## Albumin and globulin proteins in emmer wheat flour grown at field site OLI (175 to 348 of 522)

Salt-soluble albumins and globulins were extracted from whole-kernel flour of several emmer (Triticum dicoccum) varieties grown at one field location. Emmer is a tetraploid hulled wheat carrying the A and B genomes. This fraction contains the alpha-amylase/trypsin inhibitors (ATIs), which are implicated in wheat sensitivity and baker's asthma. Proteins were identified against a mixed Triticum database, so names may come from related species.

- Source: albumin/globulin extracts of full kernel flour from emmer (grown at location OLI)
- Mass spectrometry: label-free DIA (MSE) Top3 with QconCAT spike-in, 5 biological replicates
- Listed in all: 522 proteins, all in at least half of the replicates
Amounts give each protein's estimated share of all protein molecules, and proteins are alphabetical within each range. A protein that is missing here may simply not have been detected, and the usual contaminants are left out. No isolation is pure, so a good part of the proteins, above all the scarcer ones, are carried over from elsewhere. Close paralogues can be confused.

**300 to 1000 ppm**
{"id": "A0A1P8DTB4", "accession": "A0A1P8DTB4", "name": "Alpha-gliadin storage protein"}
{"id": "A0A3B5Y316", "accession": "A0A3B5Y316", "name": "Non-specific lipid-transfer protein"}
{"id": "A0A3B5YRZ8", "accession": "A0A3B5YRZ8", "name": "Uncharacterized protein"}
{"id": "A0A3B5YTB0", "accession": "A0A3B5YTB0", "name": "Bifunctional inhibitor/plant lipid transfer protein/seed storage helical domain-containing protein"}
{"id": "A0A3B5YZG7", "accession": "A0A3B5YZG7", "name": "Uncharacterized protein"}
{"id": "A0A3B5Z2Q8", "accession": "A0A3B5Z2Q8", "name": "Uncharacterized protein"}
{"id": "A0A3B6A1L0", "accession": "A0A3B6A1L0", "name": "Uncharacterized protein"}
{"id": "A0A3B6ED63", "accession": "A0A3B6ED63", "name": "WHy domain-containing protein"}
{"id": "A0A3B6ER07", "accession": "A0A3B6ER07", "name": "Peptidase A1 domain-containing protein"}
{"id": "A0A3B6GUP3", "accession": "A0A3B6GUP3", "name": "Heat shock protein 70"}
{"id": "A0A3B6GV05", "accession": "A0A3B6GV05", "name": "Phytocyanin domain-containing protein"}
{"id": "A0A3B6H789", "accession": "A0A3B6H789", "name": "Pectin acetylesterase"}
{"id": "A0A3B6KPH4", "accession": "A0A3B6KPH4", "name": "Dehydrin"}
{"id": "A0A3B6QJN8", "accession": "A0A3B6QJN8", "name": "Ubiquitin-like domain-containing protein"}
{"id": "A0A3B6RP99", "accession": "A0A3B6RP99", "name": "Uncharacterized protein"}
{"id": "A0A3B6RQL1", "accession": "A0A3B6RQL1", "name": "Phosphoglycerate kinase"}
{"id": "A0A3B6SMC2", "accession": "A0A3B6SMC2", "name": "Ubiquitin-like domain-containing protein"}
{"id": "A0A3B6SQW0", "accession": "A0A3B6SQW0", "name": "Bifunctional inhibitor/plant lipid transfer protein/seed storage helical domain-containing protein"}
{"id": "A0A455QQ25", "accession": "A0A455QQ25", "name": "Alpha-gliadin"}
{"id": "A0A4D6DJB4", "accession": "A0A4D6DJB4", "name": "Superoxide dismutase"}
{"id": "A7LM55", "accession": "A7LM55", "name": "Peptidyl-prolyl cis-trans isomerase"}
{"id": "B8XU58", "accession": "B8XU58", "name": "Low molecular weight glutenin"}
{"id": "CAMPLR22A2D_LOCUS2891", "accession": "A0A1D5UU14", "name": "Uncharacterized protein"}
{"id": "DHN15.2", "accession": "A1IVM1", "name": "Dehydrin 2"}
{"id": "Gli-2", "accession": "I0IT53", "name": "Alpha/beta-gliadin"}
{"id": "Glu-1Vb", "accession": "A0A1D8V7C6", "name": "High molecular weight glutenin subunit"}
{"id": "glu-B1", "accession": "A0A068F7N6", "name": "HMW-GS protein"}
{"id": "hsp101b-A", "accession": "Q334I1", "name": "Heat shock protein 101"}
{"id": "LEA5", "accession": "A0A024CKY0", "name": "LEA protein"}
{"id": "LMW-GS", "accession": "R4JAP5", "name": "Low-molecular-weight glutenin subunit"}
{"id": "LOC100037540", "accession": "A0A3B5XVN6", "name": "Carboxypeptidase"}
{"id": "LOC101290610", "accession": "A0A3B6C1C0", "name": "4-hydroxy-7-methoxy-3-oxo-3,4-dihydro-2H-1,4-benzoxazin-2-yl glucosidebeta-D-glucosidase"}
{"id": "LOC123040769", "accession": "A0A3B6C126", "name": "Cysteine proteinase inhibitor"}
{"id": "LOC123044617", "accession": "A0A3B6DAI2", "name": "Beta-amylase"}
{"id": "LOC123045680", "accession": "A0A3B6C851", "name": "14-3-3 protein"}
{"id": "LOC123045995", "accession": "A0A3B6C9E7", "name": "Glutaredoxin domain-containing protein"}
{"id": "LOC123052269", "accession": "A0A3B5Y072", "name": "Nucleoside diphosphate kinase"}
{"id": "LOC123058513", "accession": "A0A3B6EIX7", "name": "Uncharacterized protein"}
{"id": "LOC123059798", "accession": "A0A3B5Y3D7", "name": "Uncharacterized protein"}
{"id": "LOC123070589", "accession": "A0A3B6ELY8", "name": "Peroxiredoxin"}
{"id": "LOC123070845", "accession": "A0A3B6FTQ2", "name": "Heat shock protein 70"}
{"id": "LOC123074307", "accession": "A0A3B6GTS5", "name": "Uncharacterized protein"}
{"id": "LOC123085748", "accession": "A0A3B6HVK5", "name": "Ricin B-type lectin domain-containing protein"}
{"id": "LOC123085798", "accession": "A0A3B6HVT4", "name": "Cupin type-1 domain-containing protein"}
{"id": "LOC123086265", "accession": "A0A3B6HWI6", "name": "Heat shock cognate 70 kDa protein"}
{"id": "LOC123087337", "accession": "A0A3B6HXP8", "name": "Zeamatin-like protein"}
{"id": "LOC123087362", "accession": "A0A3B6HXB3", "name": "5-methyltetrahydropteroyltriglutamate--homocysteine S-methyltransferase"}
{"id": "LOC123089428", "accession": "A0A3B6IUX7", "name": "Uncharacterized protein"}
{"id": "LOC123094953", "accession": "A0A3B6IS82", "name": "VOC domain-containing protein"}
{"id": "LOC123095636", "accession": "A0A3B6JDF8", "name": "Uncharacterized protein"}
{"id": "LOC123095638", "accession": "A0A3B6JER7", "name": "Cupin type-1 domain-containing protein"}
{"id": "LOC123095639", "accession": "A0A3B6JBZ2", "name": "Cupin type-1 domain-containing protein"}
{"id": "LOC123097869", "accession": "A0A3B6JIN7", "name": "Histone H2A"}
{"id": "LOC123098555", "accession": "A0A3B6JLF7", "name": "Uncharacterized protein"}
{"id": "LOC123105027", "accession": "A0A3B6KPK9", "name": "Beta-glucosidase"}
{"id": "LOC123105269", "accession": "A0A3B6KQL2", "name": "SERPIN domain-containing protein"}
{"id": "LOC123106376", "accession": "A0A3B6KBL0", "name": "SMP domain-containing protein"}
{"id": "LOC123106959", "accession": "A0A3B6LLH7", "name": "Oleosin"}
{"id": "LOC123111103", "accession": "A0A3B5YT90", "name": "Aminotran_1_2 domain-containing protein"}
{"id": "LOC123113181", "accession": "A0A3B6LSN0", "name": "Ribosomal_L18_c domain-containing protein"}
{"id": "LOC123116966", "accession": "A0A3B6LT59", "name": "SMP domain-containing protein"}
{"id": "LOC123128089", "accession": "A0A3B6NQX8", "name": "60S ribosomal protein L12"}
{"id": "LOC123128248", "accession": "A0A3B5YXK3", "name": "Nucleoside diphosphate kinase"}
{"id": "LOC123132047", "accession": "A0A3B6NM79", "name": "Endoglucanase"}
{"id": "LOC123133789", "accession": "A0A3B6PK17", "name": "Uncharacterized protein"}
{"id": "LOC123137160", "accession": "A0A3B6PJV0", "name": "60S ribosomal protein L6"}
{"id": "LOC123166568", "accession": "A0A3B6TNI7", "name": "FAS1 domain-containing protein"}
{"id": "LOC123166928", "accession": "A0A3B6THH1", "name": "Elongation factor 1-gamma 2"}
{"id": "LOC123170103", "accession": "A0A3B5ZWQ3", "name": "BOWMAN_BIRK domain-containing protein"}
{"id": "LOC123180304", "accession": "A0A3B5Y660", "name": "Uncharacterized protein"}
{"id": "LOC123182917", "accession": "A0A3B6A0K5", "name": "Uncharacterized protein"}
{"id": "LOC123185520", "accession": "A0A3B6B0K8", "name": "SHSP domain-containing protein"}
{"id": "LOC123187446", "accession": "A0A3B6ARM3", "name": "PH domain-containing protein"}
{"id": "LOC542908", "accession": "A0A3B5ZWM4", "name": "Uncharacterized protein"}
{"id": "LOC542987", "accession": "A0A3B6GQZ6", "name": "Triosephosphate isomerase, cytosolic"}
{"id": "LOC542992", "accession": "A0A3B6LUL8", "name": "Glutathione S-transferase"}
{"id": "LOC543068", "accession": "Q8GVD3", "name": "Thioredoxin"}
{"id": "LOC543318", "accession": "A0A3B6DBK7", "name": "Beta-amylase"}
{"id": "LOC732713", "accession": "A0A3B6QCS0", "name": "Histone H2A"}
{"id": "P20158", "accession": "P20158", "name": "Defensin-like protein 1"}
{"id": "P20159", "accession": "P20159", "name": "Defensin-like protein 2"}
{"id": "P84964", "accession": "P84964", "name": "Defensin Tm-AMP-D1.2"}
{"id": "PDF26", "accession": "A0A060AQ88", "name": "Defensin"}
{"id": "Q7X9J9", "accession": "Q7X9J9", "name": "Progesterone binding protein"}
{"id": "Q9ST58", "accession": "Q9ST58", "name": "Serpin-Z1C"}
{"id": "T1NNA6", "accession": "T1NNA6", "name": "Uncharacterized protein"}
{"id": "TRAES_3BF048500040CFD_c1", "accession": "A0A077S347", "name": "Uncharacterized protein"}
{"id": "TRAES_3BF087800010CFD_c1", "accession": "A0A077RTG8", "name": "Malate dehydrogenase"}
{"id": "TRITD_1Av1G021620", "accession": "A0A446IL58", "name": "Uncharacterized protein"}
{"id": "TRITD_1Av1G039990", "accession": "A0A446INU0", "name": "Uncharacterized protein"}
{"id": "TRITD_1Av1G043470", "accession": "A0A446IPB9", "name": "Dihydrolipoyl dehydrogenase"}
{"id": "TRITD_1Av1G107050", "accession": "A0A446IVA2", "name": "Uncharacterized protein"}
{"id": "TRITD_1Av1G132490", "accession": "A0A446IYL5", "name": "Uncharacterized protein"}
{"id": "TRITD_1Av1G180370", "accession": "A0A446J5T3", "name": "Uncharacterized protein"}
{"id": "TRITD_1Av1G207570", "accession": "A0A446JAX0", "name": "Uncharacterized protein"}
{"id": "TRITD_1Av1G219760", "accession": "A0A446JDG6", "name": "Malate dehydrogenase"}
{"id": "TRITD_1Bv1G001870", "accession": "A0A446JG55", "name": "AAI domain-containing protein"}
{"id": "TRITD_1Bv1G022920", "accession": "A0A446JK42", "name": "Uncharacterized protein"}
{"id": "TRITD_1Bv1G048970", "accession": "A0A446JN97", "name": "40S ribosomal protein S4"}
{"id": "TRITD_1Bv1G135980", "accession": "A0A446JYZ4", "name": "Uncharacterized protein"}
{"id": "TRITD_1Bv1G162470", "accession": "A0A446K3J9", "name": "Uncharacterized protein"}
{"id": "TRITD_1Bv1G167450", "accession": "A0A446K4D5", "name": "Uncharacterized protein"}
{"id": "TRITD_1Bv1G181650", "accession": "A0A446K6K2", "name": "Thioredoxin"}
{"id": "TRITD_1Bv1G213590", "accession": "A0A446KC48", "name": "Uncharacterized protein"}
{"id": "TRITD_1Bv1G217370", "accession": "A0A446KCX5", "name": "Ketol-acid reductoisomerase"}
{"id": "TRITD_1Bv1G217520", "accession": "A0A446KCY6", "name": "Ldh_1_C domain-containing protein"}
{"id": "TRITD_2Av1G032620", "accession": "A0A446KMW8", "name": "Xylose isomerase"}
{"id": "TRITD_2Av1G035490", "accession": "A0A446KNI8", "name": "EF1_GNE domain-containing protein"}
{"id": "TRITD_2Av1G053920", "accession": "A0A446KRK3", "name": "Sucrose synthase"}
{"id": "TRITD_2Av1G177620", "accession": "A0A446L3F8", "name": "Uncharacterized protein"}
{"id": "TRITD_2Av1G223060", "accession": "A0A446L9W9", "name": "Uncharacterized protein"}
{"id": "TRITD_2Av1G240910", "accession": "A0A446LCJ4", "name": "Uncharacterized protein"}
{"id": "TRITD_2Av1G267810", "accession": "A0A446LI66", "name": "F-box domain-containing protein"}
{"id": "TRITD_2Av1G269140", "accession": "A0A446LIE3", "name": "Uncharacterized protein"}
{"id": "TRITD_2Bv1G034950", "accession": "A0A446LWV9", "name": "Uncharacterized protein"}
{"id": "TRITD_2Bv1G065410", "accession": "A0A446M1U7", "name": "Sucrose synthase"}
{"id": "TRITD_2Bv1G089680", "accession": "A0A446M5H3", "name": "Beta-amylase"}
{"id": "TRITD_2Bv1G089710", "accession": "A0A446M5I3", "name": "Beta-amylase"}
{"id": "TRITD_2Bv1G136960", "accession": "A0A446MB86", "name": "40S ribosomal protein S8"}
{"id": "TRITD_2Bv1G182460", "accession": "A0A446MI02", "name": "Uncharacterized protein"}
{"id": "TRITD_2Bv1G251130", "accession": "A0A446MVZ5", "name": "Calreticulin"}
{"id": "TRITD_3Av1G014740", "accession": "A0A446N2R5", "name": "14_3_3 domain-containing protein"}
{"id": "TRITD_3Av1G154710", "accession": "A0A446NJ51", "name": "Tr-type G domain-containing protein"}
{"id": "TRITD_3Av1G175540", "accession": "A0A446NM42", "name": "WD_REPEATS_REGION domain-containing protein"}
{"id": "TRITD_3Av1G182520", "accession": "A0A446NN61", "name": "Malic enzyme"}
{"id": "TRITD_3Av1G191890", "accession": "A0A446NQ44", "name": "Aspartate aminotransferase"}
{"id": "TRITD_3Av1G230710", "accession": "A0A446NXK0", "name": "Fructose-bisphosphate aldolase"}
{"id": "TRITD_3Av1G281830", "accession": "A0A446P714", "name": "Cytochrome b5 heme-binding domain-containing protein"}
{"id": "TRITD_3Bv1G187440", "accession": "A0A446Q2P4", "name": "Uncharacterized protein"}
{"id": "TRITD_3Bv1G202470", "accession": "A0A446Q4W6", "name": "Uncharacterized protein"}
{"id": "TRITD_3Bv1G255320", "accession": "A0A446QDW8", "name": "Peptidase A1 domain-containing protein"}
{"id": "TRITD_4Av1G000240", "accession": "A0A446QJW0", "name": "40S ribosomal protein SA"}
{"id": "TRITD_4Av1G156730", "accession": "A0A446R322", "name": "Uncharacterized protein"}
{"id": "TRITD_4Av1G193250", "accession": "A0A446R8H9", "name": "14_3_3 domain-containing protein"}
{"id": "TRITD_4Av1G200750", "accession": "A0A446RAT7", "name": "RRM domain-containing protein"}
{"id": "TRITD_4Av1G223940", "accession": "A0A446RFX7", "name": "Uncharacterized protein"}
{"id": "TRITD_4Av1G240740", "accession": "A0A446RI87", "name": "Enolase_C domain-containing protein"}
{"id": "TRITD_4Bv1G013050", "accession": "A0A446RRX5", "name": "14_3_3 domain-containing protein"}
{"id": "TRITD_4Bv1G016970", "accession": "A0A446RSP3", "name": "Histone H2B"}
{"id": "TRITD_4Bv1G021400", "accession": "A0A446RTG9", "name": "Uncharacterized protein"}
{"id": "TRITD_4Bv1G040400", "accession": "A0A446RWX6", "name": "Uncharacterized protein"}
{"id": "TRITD_5Av1G126090", "accession": "A0A446U676", "name": "Uncharacterized protein"}
{"id": "TRITD_5Av1G133030", "accession": "A0A446T255", "name": "Oleosin"}
{"id": "TRITD_5Av1G157760", "accession": "A0A446T667", "name": "HATPase_c domain-containing protein"}
{"id": "TRITD_5Bv1G007980", "accession": "A0A446TTJ5", "name": "Meth_synt_2 domain-containing protein"}
{"id": "TRITD_5Bv1G165530", "accession": "A0A446UGE1", "name": "PKS_ER domain-containing protein"}
{"id": "TRITD_5Bv1G237300", "accession": "A0A446UVJ6", "name": "Tr-type G domain-containing protein"}
{"id": "TRITD_5Bv1G244110", "accession": "A0A446UWN5", "name": "AAI domain-containing protein"}
{"id": "TRITD_6Av1G221580", "accession": "A0A446VUX5", "name": "Aconitate hydratase"}
{"id": "TRITD_6Bv1G014610", "accession": "A0A446W0A5", "name": "AAI domain-containing protein"}
{"id": "TRITD_6Bv1G023750", "accession": "A0A446W1T7", "name": "Peptidyl-prolyl cis-trans isomerase"}
{"id": "TRITD_6Bv1G204270", "accession": "A0A446WPH4", "name": "Uncharacterized protein"}
{"id": "TRITD_7Av1G031110", "accession": "A0A446X1Q4", "name": "Profilin"}
{"id": "TRITD_7Av1G088430", "accession": "A0A446XBU7", "name": "Uncharacterized protein"}
{"id": "TRITD_7Av1G131980", "accession": "A0A446XG59", "name": "Glucose-1-phosphate adenylyltransferase"}
{"id": "TRITD_7Av1G247630", "accession": "A0A446XUL4", "name": "Uncharacterized protein"}
{"id": "TRITD_7Bv1G138870", "accession": "A0A446YKS7", "name": "Uncharacterized protein"}
{"id": "TRITD_7Bv1G149730", "accession": "A0A446YMD8", "name": "Uncharacterized protein"}
{"id": "TRITD_7Bv1G228880", "accession": "A0A446YZH0", "name": "Glyco_hydro_19_cat domain-containing protein"}
{"id": "TRIUR3_01436", "accession": "M7ZST5", "name": "Calmodulin-related protein"}
{"id": "TRIUR3_05357", "accession": "M7Z077", "name": "RNase H domain-containing protein"}
{"id": "TRIUR3_07685", "accession": "M7ZMF2", "name": "Bifunctional inhibitor/plant lipid transfer protein/seed storage helical domain-containing protein"}
{"id": "TRIUR3_08536", "accession": "M7ZTN2", "name": "Seed biotin-containing protein SBP65"}
{"id": "TRIUR3_09843", "accession": "M7ZZN3", "name": "Superoxide dismutase"}
{"id": "TRIUR3_10578", "accession": "M7YRN1", "name": "40S ribosomal protein S20"}
{"id": "TRIUR3_11987", "accession": "M7YAR9", "name": "60S acidic ribosomal protein P1"}
{"id": "TRIUR3_18141", "accession": "M8A7I9", "name": "Chitinase 2"}
{"id": "TRIUR3_18164", "accession": "M7YFC9", "name": "Phosphoglucomutase, cytoplasmic"}
{"id": "TRIUR3_24152", "accession": "M7ZDM4", "name": "SHSP domain-containing protein"}
{"id": "TRIUR3_27165", "accession": "M7ZKL3", "name": "Phosphoenolpyruvate carboxylase 2"}
{"id": "TRIUR3_29139", "accession": "M8A310", "name": "Embryonic protein DC-8"}
{"id": "TSA", "accession": "P80602", "name": "2-Cys peroxiredoxin BAS1, chloroplastic"}
{"id": "WCSP1", "accession": "Q8LPA7", "name": "Cold shock protein-1"}
{"id": "xiI", "accession": "Q8H0K8", "name": "Xylanase inhibitor"}